== 5alpha-Cholestan-3-one ==

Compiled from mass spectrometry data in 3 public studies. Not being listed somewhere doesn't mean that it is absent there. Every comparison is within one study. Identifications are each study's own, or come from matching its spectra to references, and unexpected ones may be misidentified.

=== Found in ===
• small intestine contents (Mus musculus) | 1 study
• blood plasma (Mus musculus) | 1 study
• blood serum (Mus musculus) | 1 study